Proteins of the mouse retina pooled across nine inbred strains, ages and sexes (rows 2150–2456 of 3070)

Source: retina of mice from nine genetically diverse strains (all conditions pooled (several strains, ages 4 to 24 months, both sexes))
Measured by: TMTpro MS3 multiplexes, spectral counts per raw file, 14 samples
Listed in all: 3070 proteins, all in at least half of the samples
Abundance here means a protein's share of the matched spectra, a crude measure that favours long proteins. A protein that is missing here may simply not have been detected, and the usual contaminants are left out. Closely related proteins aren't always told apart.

Ubiquinol-cytochrome c reductase complex assembly factor 1 (Uqcc1): 86 ppm; Peptidyl-prolyl cis-trans isomerase (Ppihl): 86 ppm; Protein CUSTOS (Custos): 86 ppm; Protein enabled homolog (Enah): 86 ppm; Thiopurine S-methyltransferase (Tpmt): 82 ppm; Serine/arginine repetitive matrix protein 2 (Srrm2): 82 ppm; MAP/microtubule affinity-regulating kinase 3 (Mark3): 82 ppm; Probable aminopeptidase NPEPL1 (Npepl1): 82 ppm; Actin-binding LIM protein 1 (Ablim1): 82 ppm; Ubiquitin-like modifier-activating enzyme ATG7 (Atg7): 82 ppm; Fibrillin-1 (Fbn1): 81 ppm; CD9 antigen (Cd9): 81 ppm; (E3-independent) E2 ubiquitin-conjugating enzyme UBE2O (Ube2o): 81 ppm; Protein THEM6 (Them6): 81 ppm; TBC1 domain family member 17 (Tbc1d17): 81 ppm; Protein phosphatase inhibitor 2 (Ppp1r2): 81 ppm; U2 snRNP-associated SURP motif-containing protein (U2surp): 81 ppm; Caprin-1 (Caprin1): 81 ppm; Protein XRP2 (Rp2): 81 ppm; SWI/SNF-related matrix-associated actin-dependent regulator of chromatin subfamily B member 1 (Smarcb1): 81 ppm; DENN domain-containing protein 5A (Dennd5a): 81 ppm; WD repeat domain 17 (Wdr17): 81 ppm; Phosducin-like protein (Pdcl): 81 ppm; Transcription initiation factor IIB (Gtf2b): 81 ppm; Large ribosomal subunit protein eL37 (Rpl37): 81 ppm.
Mitochondrial adenyl nucleotide antiporter SLC25A25 (Slc25a25): 81 ppm; Ubiquitin-like modifier-activating enzyme 6 (Uba6): 81 ppm; Serine/threonine-protein phosphatase PGAM5, mitochondrial (Pgam5): 81 ppm; Peptidyl-prolyl cis-trans isomerase G (Ppig): 81 ppm; Serine/threonine-protein phosphatase 2B catalytic subunit gamma isoform (Ppp3cc): 81 ppm; GTP-binding protein Di-Ras2 (Diras2): 81 ppm; Survival of motor neuron-related-splicing factor 30 (Smndc1): 81 ppm; Cdc42 effector protein 4 (Cdc42ep4): 81 ppm; VIP36-like protein (Lman2l): 81 ppm; Neutral alpha-glucosidase C (Ganc): 81 ppm; Ribulose-phosphate 3-epimerase (Rpe): 81 ppm; Dickkopf-related protein 3 (Dkk3): 81 ppm; Phosphomannomutase 1 (Pmm1): 81 ppm; SEC24 homolog B, COPII coat complex component (Sec24b): 80 ppm; MICOS complex subunit Mic27 (Apool): 80 ppm; X-ray repair cross-complementing protein 6 (Xrcc6): 80 ppm; Protein transport protein Sec61 subunit alpha isoform 1 (Sec61a1): 80 ppm; Cellular retinoic acid-binding protein 1 (Crabp1): 80 ppm; CCR4-NOT transcription complex subunit 7 (Cnot7): 80 ppm; tRNA (guanine-N(7)-)-methyltransferase (Mettl1): 80 ppm; U4/U6 small nuclear ribonucleoprotein Prp31 (Prpf31): 80 ppm; Active breakpoint cluster region-related protein (Abr): 80 ppm; PH and SEC7 domain-containing protein 3 (Psd3): 80 ppm; Histone-lysine N-methyltransferase KMT5C (Kmt5c): 80 ppm; Stalled ribosome sensor GCN1 (Gcn1): 80 ppm.
Nuclear ubiquitous casein and cyclin-dependent kinase substrate 1 (Nucks1): 80 ppm; Phosphomannomutase 2 (Pmm2): 80 ppm; Set1/Ash2 histone methyltransferase complex subunit ASH2 (Ash2l): 80 ppm; Pogo transposable element with ZNF domain (Pogz): 80 ppm; Methionine adenosyltransferase 2 subunit beta (Mat2b): 80 ppm; Cullin-2 (Cul2): 80 ppm; 1-phosphatidylinositol 4,5-bisphosphate phosphodiesterase delta-3 (Plcd3): 80 ppm; GMP reductase 1 (Gmpr): 80 ppm; Glutathione S-transferase theta-3 (Gstt3): 80 ppm; DCN1-like protein 1 (Dcun1d1): 80 ppm; Integrator complex subunit 10 (Ints10): 79 ppm; Chromodomain-helicase-DNA-binding protein 6 (Chd6): 76 ppm; Endophilin-B1 (Sh3glb1): 76 ppm; Serine beta-lactamase-like protein LACTB, mitochondrial (Lactb): 76 ppm; Trafficking protein particle complex 8 (Trappc8): 76 ppm; Zinc finger CCCH domain-containing protein 18 (Zc3h18): 75 ppm; AP-1 complex subunit mu-1 (Ap1m1): 75 ppm; MICOS complex subunit MIC13 (Micos13): 75 ppm; Small ribosomal subunit protein mS23 (Mrps23): 75 ppm; Ubiquitin carboxyl-terminal hydrolase 4 (Usp4): 75 ppm; Lysophospholipase D GDPD1 (Gdpd1): 75 ppm; Phospholysine phosphohistidine inorganic pyrophosphate phosphatase (Lhpp): 75 ppm; ATP-sensitive inward rectifier potassium channel 10 (Kcnj10): 75 ppm; NAD(P) transhydrogenase, mitochondrial (Nnt): 75 ppm; Lengsin (Lgsn): 75 ppm.
Signal transducing adapter molecule 2 (Stam2): 75 ppm; Ankyrin repeat domain-containing protein 33B (Ankrd33b): 75 ppm; Disco-interacting protein 2 homolog B (Dip2b): 75 ppm; Golgb1 protein (Golgb1): 75 ppm; RNA-binding protein 12 (Rbm12): 75 ppm; Glycogenin-1 (Gyg1): 75 ppm; RNA cytidine acetyltransferase (Nat10): 75 ppm; 2,4-dienoyl-CoA reductase [(3E)-enoyl-CoA-producing], mitochondrial (Decr1): 75 ppm; Centrin-2 (Cetn2): 75 ppm; Tectonin beta-propeller repeat-containing protein 1 (Tecpr1): 75 ppm; Acyl-coenzyme A thioesterase 1 (Acot1): 75 ppm; Ras-related protein Rab-35 (Rab35): 75 ppm; Zinc finger protein 219 (Znf219): 75 ppm; (3R)-3-hydroxyacyl-CoA dehydrogenase (Hsd17b8): 75 ppm; Small acidic protein (Smap): 75 ppm; Late secretory pathway protein AVL9 homolog (Avl9): 74 ppm; Rab GTPase-activating protein 1 (Rabgap1): 74 ppm; Delta-1-pyrroline-5-carboxylate synthase (Aldh18a1): 74 ppm; Heterogeneous nuclear ribonucleoprotein A3 (Gm6793): 74 ppm; Heat shock protein beta-1 (Hspb1): 74 ppm; Sorting nexin-6 (Snx6): 74 ppm; Trafficking protein particle complex subunit 5 (Trappc5): 74 ppm; Nicastrin (Ncstn): 74 ppm; Zinc finger protein 143 (Znf143): 74 ppm; Mth938 domain-containing protein (Aamdc): 74 ppm.
Fucose mutarotase (Fuom): 74 ppm; Cohesin subunit SA-1 (Stag1): 74 ppm; Tubulin-specific chaperone D (Tbcd): 74 ppm; Programmed cell death protein 4 (Pdcd4): 74 ppm; Phosphoglycerate mutase 2 (Pgam2): 74 ppm; Translocon-associated protein subunit alpha (Ssr1): 74 ppm; H(+)/Cl(-) exchange transporter 5 (Clcn5): 74 ppm; U1 small nuclear ribonucleoprotein C (Snrpc): 74 ppm; Homeodomain-only protein (Hopx): 74 ppm; Small ribosomal subunit protein uS19 (Rps15): 74 ppm; Lanosterol synthase (Lss): 74 ppm; 5'(3')-deoxyribonucleotidase, cytosolic type (Nt5c): 74 ppm; Tumor susceptibility gene 101 protein (Tsg101): 74 ppm; Aspartyl/asparaginyl beta-hydroxylase (Asph): 74 ppm; Heme oxygenase 2 (Hmox2): 74 ppm; Processing of 1, ribonuclease P/MRP family, (S. cerevisiae) (Pop1): 74 ppm; Galactokinase (Galk1): 74 ppm; Nucleoside diphosphate kinase B (Nme2): 74 ppm; Secernin-3 (Scrn3): 74 ppm; Monofunctional C1-tetrahydrofolate synthase, mitochondrial (Mthfd1l): 74 ppm; Junction plakoglobin (Jup): 74 ppm; Protein LSM14 homolog A (Lsm14a): 74 ppm; Triple functional domain protein (Trio): 74 ppm; GMP reductase 2 (Gmpr2): 74 ppm; Twinfilin-2 (Twf2): 74 ppm.
C->U-editing enzyme APOBEC-2 (Apobec2): 74 ppm; Glutamate receptor 2 (Gria2): 73 ppm; Glutamate carboxypeptidase 2 (Folh1): 70 ppm; Protein PBDC1 (Pbdc1): 69 ppm; Myosin-1 (Myh1): 69 ppm; Translation initiation factor eIF2B subunit gamma (Eif2b3): 69 ppm; Phosphoserine phosphatase (Psph): 69 ppm; Dystrophin (Dmd): 69 ppm; Elongin-A (Eloa): 69 ppm; Large neutral amino acids transporter small subunit 2 (Slc7a8): 69 ppm; Symplekin (Sympk): 69 ppm; Anamorsin (Ciapin1): 69 ppm; Ubiquitin-fold modifier-conjugating enzyme 1 (Ufc1): 69 ppm; E3 ubiquitin-protein ligase RNF14 (Rnf14): 69 ppm; Probable arginine--tRNA ligase, mitochondrial (Rars2): 69 ppm; Peptidyl-prolyl cis-trans isomerase FKBP5 (Fkbp5): 68 ppm; RWD domain-containing protein 1 (Rwdd1): 68 ppm; Nuclear receptor ROR-beta (Rorb): 68 ppm; Oxysterol-binding protein-related protein 9 (Osbpl9): 68 ppm; Elongation factor G, mitochondrial (Gfm1): 68 ppm; Cytochrome c oxidase subunit 7A2, mitochondrial (Cox7a2): 68 ppm; Acyl-CoA dehydrogenase family member 10 (Acad10): 68 ppm; Zinc finger protein 740 (Znf740): 68 ppm; Large ribosomal subunit protein mL65 (Mrps30): 68 ppm; Actin nucleation-promoting factor WASL (Wasl): 68 ppm.
Protein Hook homolog 3 (Hook3): 68 ppm; Sterol-4-alpha-carboxylate 3-dehydrogenase, decarboxylating (Nsdhl): 68 ppm; Elongation factor Ts, mitochondrial (Tsfm): 68 ppm; Prolyl-tRNA synthetase associated domain-containing protein 1 (Prorsd1): 68 ppm; Ubiquinone biosynthesis protein COQ9, mitochondrial (Coq9): 68 ppm; Serine/threonine-protein kinase PAK 5 (Pak5): 68 ppm; Retinol dehydrogenase (Rdh8): 68 ppm; Protein FAM136A (Fam136a): 68 ppm; Ethanolamine-phosphate cytidylyltransferase (Pcyt2): 68 ppm; Pleckstrin homology domain-containing family A member 7 (Plekha7): 68 ppm; Renin receptor (Atp6ap2): 68 ppm; General transcription factor 3C polypeptide 4 (Gtf3c4): 68 ppm; Mitochondrial inner membrane protein Mpv17 (Mpv17): 68 ppm; Retinol dehydrogenase 14 (Rdh14): 68 ppm; Ras-related protein Rab-6B (Rab6b): 68 ppm; Eukaryotic peptide chain release factor GTP-binding subunit ERF3A (Gspt1): 68 ppm; NAD-dependent protein deacetylase sirtuin-2 (Sirt2): 68 ppm; Protein polybromo-1 (Pbrm1): 68 ppm; Zinc finger protein 787 (Znf787): 68 ppm; FLYWCH-type zinc finger-containing protein 1 (Flywch1): 68 ppm; E3 ubiquitin-protein ligase BRE1B (Rnf40): 68 ppm; SWI/SNF-related matrix-associated actin-dependent regulator of chromatin subfamily D member 1 (Smarcd1): 68 ppm; Endoplasmic reticulum resident protein 44 (Erp44): 68 ppm; Arf-GAP domain and FG repeat-containing protein 1 (Agfg1): 68 ppm; Methylthioribulose-1-phosphate dehydratase (Apip): 68 ppm.
Optic atrophy 3 protein homolog (Opa3): 68 ppm; Heat shock factor-binding protein 1 (Hsbp1): 68 ppm; AT-rich interactive domain-containing protein 1A (Arid1a): 68 ppm; Myotubularin-related protein 9 (Mtmr9): 68 ppm; Sorbin and SH3 domain-containing protein 1 (Sorbs1): 68 ppm; Protein Niban 2 (Niban2): 68 ppm; SEC24 homolog C, COPII coat complex component (Sec24c): 68 ppm; Pregnancy zone protein (Pzp): 68 ppm; Beta-adrenergic receptor kinase 1 (Grk2): 68 ppm; Propionyl-CoA carboxylase alpha chain, mitochondrial (Pcca): 68 ppm; Nuclear pore complex protein Nup54 (Nup54): 68 ppm; NADH-ubiquinone oxidoreductase chain 2 (mt-Nd2): 68 ppm; Rhophilin-2 (Rhpn2): 68 ppm; Ubiquitin recognition factor in ER-associated degradation protein 1 (Ufd1): 68 ppm; UMP-CMP kinase 2, mitochondrial (Cmpk2): 68 ppm; Small ribosomal subunit protein mS26 (Mrps26): 68 ppm; Flavin reductase (NADPH) (Blvrb): 68 ppm; Mitochondrial import inner membrane translocase subunit Tim29 (Timm29): 68 ppm; Cytoplasmic FMR1-interacting protein 1 (Cyfip1): 68 ppm; Major vault protein (Mvp): 68 ppm; Cytochrome c oxidase subunit 7C, mitochondrial (Cox7c): 68 ppm; SH3 domain-binding glutamic acid-rich-like protein 2 (Sh3bgrl2): 68 ppm; Liprin-alpha-3 (Ppfia3): 68 ppm; D-3-phosphoglycerate dehydrogenase (Phgdh): 68 ppm; U4/U6 small nuclear ribonucleoprotein Prp4 (Prpf4): 68 ppm.
Leucine zipper transcription factor-like protein 1 (Lztfl1): 68 ppm; Solute carrier family 15 member 2 (Slc15a2): 68 ppm; Mannosyl-oligosaccharide glucosidase (Mogs): 68 ppm; Intracellular hyaluronan-binding protein 4 (Habp4): 68 ppm; T-complex protein 11-like protein 1 (Tcp11l1): 68 ppm; UDP-N-acetylhexosamine pyrophosphorylase (Uap1): 68 ppm; Protein kinase C binding protein 1 (Zmynd8): 68 ppm; Protein phosphatase 1 regulatory subunit 29 (Elfn2): 68 ppm; Lactamase, beta-like 1 (Lactbl1): 67 ppm; Fragile X messenger ribonucleoprotein 1 (Fmr1): 67 ppm; Upstream stimulatory factor 1 (Usf1): 67 ppm; Vacuolar protein sorting-associated protein 45 (Vps45): 67 ppm; Delta-1-pyrroline-5-carboxylate dehydrogenase, mitochondrial (Aldh4a1): 67 ppm; Acetyl-CoA acetyltransferase, cytosolic (Acat2): 67 ppm; Nuclear protein localization protein 4 homolog (Nploc4): 63 ppm; Flotillin-1 (Flot1): 63 ppm; WD repeat-containing protein 82 (Wdr82): 63 ppm; Protein virilizer homolog (Virma): 63 ppm; Proteasome assembly chaperone 1 (Psmg1): 63 ppm; cGMP-dependent protein kinase 1 (Prkg1): 62 ppm; Amine oxidase [flavin-containing] A (Maoa): 62 ppm; NHL repeat-containing protein 2 (Nhlrc2): 62 ppm; Signal-induced proliferation-associated 1-like protein 3 (Sipa1l3): 62 ppm; Abl interactor 2 (Abi2): 62 ppm; Ubiquitin-fold modifier 1 (Ufm1): 62 ppm.
BAG family molecular chaperone regulator 5 (Bag5): 62 ppm; Importin-9 (Ipo9): 62 ppm; Coiled-coil domain-containing protein 9 (Ccdc9): 62 ppm; Gamma-aminobutyric acid receptor subunit beta-1 (Gabrb1): 62 ppm; Nucleolysin TIAR (Tial1): 62 ppm; Metastasis-associated protein MTA1 (Mta1): 62 ppm; Interferon regulatory factor 3 (Irf3): 62 ppm; Transducin beta-like protein 2 (Tbl2): 62 ppm; Thioredoxin-related transmembrane protein 4 (Tmx4): 62 ppm; Aquaporin-1 (Aqp1): 62 ppm; Ubiquitin carboxyl-terminal hydrolase 12 (Usp12): 62 ppm; Solute carrier family 4 (anion exchanger), member 1, adaptor protein (Slc4a1ap): 62 ppm; Kinesin-like protein KIF3A (Kif3a): 62 ppm; IQ motif and SEC7 domain-containing protein 1 (Iqsec1): 62 ppm; RUN domain-containing protein 3A (Rundc3a): 62 ppm; Neurabin-2 (Ppp1r9b): 62 ppm; Tuberin (Tsc2): 62 ppm; PHD finger protein 24 (Phf24): 62 ppm; Ethylmalonyl-CoA decarboxylase (Echdc1): 62 ppm; Protein-S-isoprenylcysteine O-methyltransferase (Icmt): 62 ppm; AP-3 complex subunit sigma-2 (Ap3s2): 62 ppm; Spliceosome-associated protein CWC15 homolog (Cwc15): 62 ppm; Retinol dehydrogenase 5 (Rdh5): 62 ppm; Pre-mRNA-splicing factor SPF27 (Bcas2): 62 ppm; Nitric oxide synthase-interacting protein (Nosip): 62 ppm.
Arginyl-tRNA--protein transferase 1 (Ate1): 62 ppm; Small ribosomal subunit protein mS39 (Ptcd3): 62 ppm; Lysine-specific histone demethylase 1A (Kdm1a): 62 ppm; Eukaryotic translation initiation factor 3 subunit H (Eif3h): 62 ppm; Bifunctional coenzyme A synthase (Coasy): 62 ppm; RNA-binding protein 10 (Rbm10): 62 ppm; Filamin-A (Flna): 62 ppm; Ubiquitin-like protein NEDD8 (Nedd8): 62 ppm; Protein FAM151B (Fam151b): 62 ppm; REST corepressor 1 (Rcor1): 62 ppm; Tropomodulin-3 (Tmod3): 62 ppm; E3 ubiquitin-protein ligase PPP1R11 (Ppp1r11): 62 ppm; SR-related and CTD-associated factor 8 (Scaf8): 62 ppm; Dystonin (Dst): 62 ppm; E3 ubiquitin-protein ligase HECTD1 (Hectd1): 62 ppm; Cleavage stimulation factor subunit 2 tau variant (Cstf2t): 62 ppm; STE20/SPS1-related proline-alanine-rich protein kinase (Stk39): 62 ppm; Anoctamin-8 (Ano8): 62 ppm; Contactin-4 (Cntn4): 62 ppm; Nuclear pore complex protein Nup85 (Nup85): 62 ppm; Programmed cell death protein 5 (Pdcd5): 62 ppm; Methylcrotonoyl-CoA carboxylase beta chain, mitochondrial (Mccc2): 62 ppm; Cell division cycle protein 16 homolog (Cdc16): 62 ppm; Phosphoribosyl pyrophosphate synthase-associated protein 1 (Prpsap1): 62 ppm; Inositol polyphosphate 5-phosphatase K (Inpp5k): 62 ppm.
Nucleolar protein 3 (Nol3): 62 ppm; Malignant T-cell-amplified sequence 1 (Mcts1): 62 ppm; Cysteine sulfinic acid decarboxylase (Csad): 62 ppm; BSD domain-containing protein 1 (Bsdc1): 62 ppm; Coiled-coil domain-containing protein 126 (Ccdc126): 62 ppm; Integral membrane protein 2C (Itm2c): 62 ppm; TAF15 RNA polymerase II, TATA box binding protein (TBP)-associated factor (Taf15): 62 ppm; CD81 antigen (Cd81): 62 ppm; Succinate dehydrogenase [ubiquinone] cytochrome b small subunit, mitochondrial (Sdhd): 62 ppm; Nuclear receptor-binding protein (Nrbp1): 62 ppm; Protein S100-A6 (S100a6): 62 ppm; Immediate early response 3-interacting protein 1 (Ier3ip1): 62 ppm; Syntaxin-4 (Stx4): 62 ppm; DNA repair endonuclease XPF (Ercc4): 62 ppm; Protein diaphanous homolog 1 (Diaph1): 62 ppm; Intermembrane lipid transfer protein VPS13A (Vps13a): 62 ppm; Threonine aspartase 1 (Tasp1): 62 ppm; Activator of 90 kDa heat shock protein ATPase homolog 1 (Ahsa1): 61 ppm; Mesencephalic astrocyte-derived neurotrophic factor (Manf): 61 ppm; Iron-sulfur cluster assembly 2 homolog, mitochondrial (Isca2): 61 ppm; SEC23-interacting protein (Sec23ip): 61 ppm; Glutathione S-transferase kappa 1 (Gstk1): 61 ppm; Sterile alpha motif domain-containing protein 11 (Samd11): 61 ppm; Cytochrome c oxidase assembly factor 3 homolog, mitochondrial (Coa3): 61 ppm; Myoferlin (Myof): 61 ppm.
MMS19 nucleotide excision repair protein homolog (Mms19): 61 ppm; DnaJ homolog subfamily C member 2 (Dnajc2): 61 ppm; Cyclin-G-associated kinase (Gak): 61 ppm; tRNA-dihydrouridine(47) synthase [NAD(P)(+)]-like (Dus3l): 61 ppm; Annexin A3 (Anxa3): 61 ppm; Mitochondrial pyruvate carrier 1 (Mpc1): 61 ppm; Contactin-associated protein-like 2 (Cntnap2): 57 ppm.